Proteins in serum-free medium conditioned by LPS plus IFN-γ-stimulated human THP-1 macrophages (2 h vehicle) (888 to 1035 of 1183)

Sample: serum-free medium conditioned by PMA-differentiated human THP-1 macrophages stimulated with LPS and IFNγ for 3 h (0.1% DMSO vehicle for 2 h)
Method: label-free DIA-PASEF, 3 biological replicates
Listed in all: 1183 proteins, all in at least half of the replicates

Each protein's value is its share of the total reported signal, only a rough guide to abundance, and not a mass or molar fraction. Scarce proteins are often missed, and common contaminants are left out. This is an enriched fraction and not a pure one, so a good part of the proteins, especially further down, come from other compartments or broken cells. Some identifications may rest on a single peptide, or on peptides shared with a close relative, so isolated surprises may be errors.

GGA1 ADP-ribosylation factor-binding protein GGA1 [Q9UJY5]  69 ppm, annotated in: Golgi and endosome membrane
TUBA4A Tubulin alpha-4A chain [P68366]  69 ppm, annotated in: cytoplasm and cytoskeleton
TGOLN2 Trans-Golgi network integral membrane protein 2 [O43493]  69 ppm, seen in 2 of 3, annotated in: cell membrane and Golgi
MAPK1 Mitogen-activated protein kinase 1 [P28482]  69 ppm, annotated in: cytoplasm and cytoskeleton
CWC15 Spliceosome-associated protein CWC15 homolog [Q9P013]  69 ppm, seen in 2 of 3, annotated in: nucleus
NOP58 Nucleolar protein 58 [Q9Y2X3]  68 ppm, annotated in: nucleus and nucleolus
CCNA2 Cyclin-A2 [P20248]  68 ppm, seen in 2 of 3, annotated in: nucleus and cytoplasm
RFC1 Replication factor C subunit 1 [P35251]  68 ppm, annotated in: nucleus
PSMC6 26S proteasome regulatory subunit 10B [P62333]  68 ppm, annotated in: cytoplasm and nucleus
GEMIN8 Gem-associated protein 8 [Q9NWZ8]  68 ppm, annotated in: nucleus and gem
CCDC86 Coiled-coil domain-containing protein 86 [Q9H6F5]  68 ppm, annotated in: nucleus and chromosome
ANPEP Aminopeptidase N [P15144]  67 ppm, annotated in: cell membrane
MAP7D3 MAP7 domain-containing protein 3 [Q8IWC1]  67 ppm, annotated in: cytoplasm and cytoskeleton
NAT10 RNA cytidine acetyltransferase [Q9H0A0]  67 ppm, annotated in: nucleus and nucleolus
CRYBB1 Beta-crystallin B1 [P53674]  67 ppm, seen in 2 of 3
RPL36 Large ribosomal subunit protein eL36 [Q9Y3U8]  67 ppm, annotated in: cytoplasm and cytosol
APBB1IP Amyloid beta A4 precursor protein-binding family B member 1-interacting protein [Q7Z5R6]  67 ppm, annotated in: cell membrane and cell projection
NRG1 Pro-neuregulin-1, membrane-bound isoform [Q02297]  67 ppm, seen in 2 of 3, annotated in: cell membrane and secreted
CDK11B Cyclin-dependent kinase 11B [P21127]  67 ppm, annotated in: cytoplasm and nucleus
RPAP2 Putative RNA polymerase II subunit B1 CTD phosphatase RPAP2 [Q8IXW5]  66 ppm, annotated in: cytoplasm and nucleus
MYO1E Unconventional myosin-Ie [Q12965]  66 ppm, annotated in: cytoplasm and cytoskeleton
ESF1 ESF1 homolog [Q9H501]  66 ppm, annotated in: nucleus and nucleolus
STAT1 Signal transducer and activator of transcription 1-alpha/beta [P42224]  64 ppm, annotated in: cytoplasm and nucleus
ELOA Elongin-A [Q14241]  64 ppm, annotated in: nucleus
ANXA6 Annexin A6 [P08133]  64 ppm, seen in 2 of 3, annotated in: cytoplasm and melanosome
WTAP Pre-mRNA-splicing regulator WTAP [Q15007]  64 ppm, annotated in: nucleus and nucleoplasm
RABL6 Rab-like protein 6 [Q3YEC7]  64 ppm, seen in 2 of 3, annotated in: cytoplasm and nucleus
UTP3 Something about silencing protein 10 [Q9NQZ2]  63 ppm, seen in 2 of 3, annotated in: nucleus and nucleolus
NIBAN2 Protein Niban 2 [Q96TA1]  63 ppm, annotated in: cytoplasm and cytosol
RAD21 Double-strand-break repair protein rad21 homolog [O60216]  63 ppm, annotated in: nucleus and chromosome
TOX4 TOX high mobility group box family member 4 [O94842]  63 ppm, annotated in: nucleus and chromosome
ARFGAP3 ADP-ribosylation factor GTPase-activating protein 3 [Q9NP61]  63 ppm, annotated in: cytoplasm and Golgi
CPSF4 Cleavage and polyadenylation specificity factor subunit 4 [O95639]  63 ppm, annotated in: nucleus
NIBAN1 Protein Niban 1 [Q9BZQ8]  62 ppm, annotated in: cytoplasm and membrane
GSTP1 Glutathione S-transferase P [P09211]  62 ppm, annotated in: cytoplasm and mitochondrion
CTSH Pro-cathepsin H [P09668]  62 ppm, annotated in: lysosome
DNAJA2 DnaJ homolog subfamily A member 2 [O60884]  62 ppm, annotated in: membrane
SRSF6 Serine/arginine-rich splicing factor 6 [Q13247]  62 ppm, annotated in: nucleus
SPARC SPARC [P09486]  61 ppm, seen in 2 of 3, annotated in: secreted and extracellular space
SEPTIN6 Septin-6 [Q14141]  61 ppm, annotated in: cytoplasm and cytoskeleton
UBE2V1 Ubiquitin-conjugating enzyme E2 variant 1 [Q13404]  60 ppm, seen in 2 of 3, annotated in: nucleus
APEH Acylamino-acid-releasing enzyme [P13798]  60 ppm, annotated in: cytoplasm
TXLNA Alpha-taxilin [P40222]  60 ppm
PSTPIP1 Proline-serine-threonine phosphatase-interacting protein 1 [O43586]  60 ppm, annotated in: cytoplasm and cell membrane
DNAJC9 DnaJ homolog subfamily C member 9 [Q8WXX5]  60 ppm, annotated in: nucleus and cytoplasm
HIVEP3 Transcription factor HIVEP3 [Q5T1R4]  60 ppm, seen in 2 of 3, annotated in: cytoplasm and nucleus
PRPF40A Pre-mRNA-processing factor 40 homolog A [O75400]  60 ppm, seen in 2 of 3, annotated in: nucleus
SRGAP2 SLIT-ROBO Rho GTPase-activating protein 2 [O75044]  60 ppm, seen in 2 of 3, annotated in: cell membrane and cell projection
PABPN1 Polyadenylate-binding protein 2 [Q86U42]  59 ppm, annotated in: nucleus and cytoplasm
LRPAP1 Alpha-2-macroglobulin receptor-associated protein [P30533]  59 ppm, seen in 2 of 3, annotated in: rough endoplasmic reticulum lumen and endoplasmic reticulum
CD93 Complement component C1q receptor [Q9NPY3]  59 ppm, annotated in: cell membrane
UBE2E1 Ubiquitin-conjugating enzyme E2 E1 [P51965]  59 ppm, seen in 2 of 3, annotated in: nucleus
BCAT1 Branched-chain-amino-acid aminotransferase, cytosolic [P54687]  59 ppm, annotated in: cytoplasm
MICALL1 MICAL-like protein 1 [Q8N3F8]  59 ppm, seen in 2 of 3, annotated in: recycling endosome membrane and late endosome membrane
CSTF3 Cleavage stimulation factor subunit 3 [Q12996]  59 ppm, annotated in: nucleus
NOP16 Nucleolar protein 16 [Q9Y3C1]  59 ppm, annotated in: nucleus and nucleolus
VCAN Versican core protein [P13611]  59 ppm, seen in 2 of 3, annotated in: secreted and extracellular space
UNC119B Protein unc-119 homolog B [A6NIH7]  58 ppm, annotated in: cell projection and cilium
URI1 Unconventional prefoldin RPB5 interactor 1 [O94763]  58 ppm, seen in 2 of 3, annotated in: nucleus and cytoplasm
AHCTF1 Protein ELYS [Q8WYP5]  58 ppm, annotated in: cytoplasm and nucleus
NAXE NAD(P)H-hydrate epimerase [Q8NCW5]  58 ppm, seen in 2 of 3, annotated in: mitochondrion and secreted
TTC4 Tetratricopeptide repeat protein 4 [O95801]  58 ppm, annotated in: nucleus and nucleoplasm
SUGP2 SURP and G-patch domain-containing protein 2 [Q8IX01]  58 ppm, annotated in: nucleus
PRCC Proline-rich protein PRCC [Q92733]  58 ppm, seen in 2 of 3, annotated in: nucleus
UBLCP1 Ubiquitin-like domain-containing CTD phosphatase 1 [Q8WVY7]  57 ppm, annotated in: nucleus
NIPBL Nipped-B-like protein [Q6KC79]  57 ppm, seen in 2 of 3, annotated in: nucleus and chromosome
CRABP1 Cellular retinoic acid-binding protein 1 [P29762]  57 ppm, annotated in: cytoplasm
SNRPD3 Small nuclear ribonucleoprotein Sm D3 [P62318]  56 ppm, annotated in: cytoplasm and cytosol
MYO9B Unconventional myosin-IXb [Q13459]  56 ppm, annotated in: cytoplasm and cell cortex
RSF1 Remodeling and spacing factor 1 [Q96T23]  56 ppm, annotated in: nucleus
SRSF11 Serine/arginine-rich splicing factor 11 [Q05519]  55 ppm, seen in 2 of 3, annotated in: nucleus
ARL2BP ADP-ribosylation factor-like protein 2-binding protein [Q9Y2Y0]  55 ppm, seen in 2 of 3, annotated in: cytoplasm and mitochondrion
TMED8 Protein TMED8 [Q6PL24]  55 ppm, seen in 2 of 3
NFYB Nuclear transcription factor Y subunit beta [P25208]  55 ppm, annotated in: nucleus
NAA50 N-alpha-acetyltransferase 50 [Q9GZZ1]  55 ppm, annotated in: cytoplasm and nucleus
STAT5B Signal transducer and activator of transcription 5B [P51692]  55 ppm, annotated in: cytoplasm and nucleus
SMN1 Survival motor neuron protein [Q16637]  55 ppm, annotated in: nucleus and gem
TXLNG Gamma-taxilin [Q9NUQ3]  54 ppm, seen in 2 of 3, annotated in: nucleus and cytoplasm
TP53BP1 TP53-binding protein 1 [Q12888]  54 ppm, annotated in: nucleus and chromosome
FNBP1 Formin-binding protein 1 [Q96RU3]  54 ppm, annotated in: cytoplasm and cytoskeleton
CKAP5 Cytoskeleton-associated protein 5 [Q14008]  54 ppm, annotated in: cytoplasm and cytoskeleton
USP47 Ubiquitin carboxyl-terminal hydrolase 47 [Q96K76]  53 ppm, annotated in: cytoplasm
FCHO2 F-BAR domain only protein 2 [Q0JRZ9]  53 ppm, annotated in: membrane and clathrin-coated pit
PPHLN1 Periphilin-1 [Q8NEY8]  53 ppm, annotated in: nucleus and cytoplasm
MIA3 Transport and Golgi organization protein 1 homolog [Q5JRA6]  53 ppm, seen in 2 of 3, annotated in: endoplasmic reticulum
MFAP1 Microfibrillar-associated protein 1 [P55081]  53 ppm, annotated in: nucleus
STK3 Serine/threonine-protein kinase 3 [Q13188]  53 ppm, seen in 2 of 3, annotated in: cytoplasm and nucleus
FMNL1 Formin-like protein 1 [O95466]  53 ppm, seen in 2 of 3, annotated in: cytoplasm and cell membrane
UIMC1 BRCA1-A complex subunit RAP80 [Q96RL1]  52 ppm, seen in 2 of 3, annotated in: nucleus
USP14 Ubiquitin carboxyl-terminal hydrolase 14 [P54578]  52 ppm, annotated in: cytoplasm and cell membrane
RPS29 Small ribosomal subunit protein uS14 [P62273]  52 ppm, seen in 2 of 3, annotated in: cytoplasm and cytosol
PPA1 Inorganic pyrophosphatase [Q15181]  52 ppm, annotated in: cytoplasm
FAM3C Protein FAM3C [Q92520]  52 ppm, annotated in: secreted and cytoplasmic vesicle
NCBP3 Nuclear cap-binding protein subunit 3 [Q53F19]  52 ppm, seen in 2 of 3, annotated in: nucleus and cytoplasm
RPL35 Large ribosomal subunit protein uL29 [P42766]  52 ppm, annotated in: cytoplasm
RRP8 Ribosomal RNA-processing protein 8 [O43159]  51 ppm, seen in 2 of 3, annotated in: nucleus and nucleolus
SNAP29 Synaptosomal-associated protein 29 [O95721]  51 ppm, annotated in: cytoplasm and Golgi
ARHGAP45 Rho GTPase-activating protein 45 [Q92619]  51 ppm, annotated in: cytoplasm and cell projection
SRSF9 Serine/arginine-rich splicing factor 9 [Q13242]  51 ppm, seen in 2 of 3, annotated in: nucleus
TRIM33 E3 ubiquitin-protein ligase TRIM33 [Q9UPN9]  50 ppm, annotated in: nucleus
RIOK3 Serine/threonine-protein kinase RIO3 [O14730]  50 ppm, annotated in: cytoplasm
PAF1 RNA polymerase II-associated factor 1 homolog [Q8N7H5]  50 ppm, annotated in: nucleus
ISG20L2 Interferon-stimulated 20 kDa exonuclease-like 2 [Q9H9L3]  50 ppm, seen in 2 of 3, annotated in: nucleus and nucleolus
CBL E3 ubiquitin-protein ligase CBL [P22681]  50 ppm, seen in 2 of 3, annotated in: cytoplasm and cell membrane
ARFGEF1 Brefeldin A-inhibited guanine nucleotide-exchange protein 1 [Q9Y6D6]  49 ppm, annotated in: cytoplasm and perinuclear region
ACAA2 3-ketoacyl-CoA thiolase, mitochondrial [P42765]  49 ppm, annotated in: mitochondrion
SH3PXD2B SH3 and PX domain-containing protein 2B [A1X283]  49 ppm, seen in 2 of 3, annotated in: cytoplasm and cell projection
GOLGA3 Golgin subfamily A member 3 [Q08378]  49 ppm, annotated in: cytoplasm and Golgi
REPS1 RalBP1-associated Eps domain-containing protein 1 [Q96D71]  48 ppm, annotated in: membrane and clathrin-coated pit
DNAJC2 DnaJ homolog subfamily C member 2 [Q99543]  48 ppm, seen in 2 of 3, annotated in: nucleus and cytoplasm
ZC3H14 Zinc finger CCCH domain-containing protein 14 [Q6PJT7]  48 ppm, annotated in: nucleus and cytoplasm
IL16 Pro-interleukin-16 [Q14005]  48 ppm, seen in 2 of 3, annotated in: secreted and cytoplasm
SNRPB Small nuclear ribonucleoprotein-associated proteins B and B' [P14678]  48 ppm, seen in 2 of 3, annotated in: cytoplasm and cytosol
CNOT3 CCR4-NOT transcription complex subunit 3 [O75175]  48 ppm, annotated in: cytoplasm and nucleus
ARHGEF7 Rho guanine nucleotide exchange factor 7 [Q14155]  48 ppm, annotated in: cell junction and focal adhesion
CFH Complement factor H [P08603]  47 ppm, annotated in: secreted
RBM39 RNA-binding protein 39 [Q14498]  47 ppm, annotated in: nucleus
ISY1 Pre-mRNA-splicing factor ISY1 homolog [Q9ULR0]  47 ppm, annotated in: nucleus
MED1 Mediator of RNA polymerase II transcription subunit 1 [Q15648]  47 ppm, seen in 2 of 3, annotated in: nucleus
ZCCHC3 Zinc finger CCHC domain-containing protein 3 [Q9NUD5]  47 ppm, seen in 2 of 3, annotated in: cytoplasm
PPP4R3A Serine/threonine-protein phosphatase 4 regulatory subunit 3A [Q6IN85]  47 ppm, seen in 2 of 3, annotated in: cytoplasm and cytoskeleton
FAM98B Protein FAM98B [Q52LJ0]  47 ppm, seen in 2 of 3, annotated in: nucleus and cytoplasm
VARS1 Valine--tRNA ligase [P26640]  47 ppm
YLPM1 YLP motif-containing protein 1 [P49750]  46 ppm, seen in 2 of 3, annotated in: nucleus
STEEP1 STING ER exit protein [Q9H5V9]  46 ppm, seen in 2 of 3, annotated in: cytoplasm and endoplasmic reticulum
RNF214 RING finger protein 214 [Q8ND24]  46 ppm
RRP12 RRP12-like protein [Q5JTH9]  46 ppm, seen in 2 of 3, annotated in: nucleus and nucleolus
ATXN2 Ataxin-2 [Q99700]  46 ppm, annotated in: cytoplasm
PSMC5 26S proteasome regulatory subunit 8 [P62195]  46 ppm, annotated in: cytoplasm and nucleus
EPB41 Protein 4.1 [P11171]  45 ppm, seen in 2 of 3, annotated in: cytoplasm and cytoskeleton
RSRC2 Arginine/serine-rich coiled-coil protein 2 [Q7L4I2]  45 ppm, seen in 2 of 3
COPB1 Coatomer subunit beta [P53618]  45 ppm, annotated in: cytoplasm and Golgi
ME1 NADP-dependent malic enzyme [P48163]  45 ppm, seen in 2 of 3, annotated in: cytoplasm
SRP68 Signal recognition particle subunit SRP68 [Q9UHB9]  45 ppm, annotated in: cytoplasm and nucleus
WAS Actin nucleation-promoting factor WAS [P42768]  45 ppm, annotated in: cytoplasm and cytoskeleton
DENND4C DENN domain-containing protein 4C [Q5VZ89]  45 ppm, annotated in: cytoplasmic vesicle membrane and cell membrane
AFTPH Aftiphilin [Q6ULP2]  44 ppm, seen in 2 of 3, annotated in: cytoplasm and perinuclear region
STK24 Serine/threonine-protein kinase 24 [Q9Y6E0]  44 ppm, seen in 2 of 3, annotated in: cytoplasm and nucleus
TTF2 Transcription termination factor 2 [Q9UNY4]  44 ppm, seen in 2 of 3, annotated in: cytoplasm and nucleus
DHX29 ATP-dependent RNA helicase DHX29 [Q7Z478]  44 ppm, annotated in: cytoplasm
PLEKHF2 Pleckstrin homology domain-containing family F member 2 [Q9H8W4]  44 ppm, seen in 2 of 3, annotated in: early endosome membrane and endoplasmic reticulum
DNAJB1 DnaJ homolog subfamily B member 1 [P25685]  44 ppm, annotated in: cytoplasm and nucleus
DCTN6 Dynactin subunit 6 [O00399]  44 ppm, seen in 2 of 3, annotated in: cytoplasm and cytoskeleton
RFC4 Replication factor C subunit 4 [P35249]  44 ppm, annotated in: nucleus
GLCCI1 Glucocorticoid-induced transcript 1 protein [Q86VQ1]  44 ppm, seen in 2 of 3
SPATS2L SPATS2-like protein [Q9NUQ6]  44 ppm, seen in 2 of 3, annotated in: cytoplasm and nucleus
PPP2R5D Serine/threonine-protein phosphatase 2A 56 kDa regulatory subunit delta isoform [Q14738]  44 ppm, annotated in: cytoplasm and nucleus
BIN1 Myc box-dependent-interacting protein 1 [O00499]  44 ppm, annotated in: nucleus and cytoplasm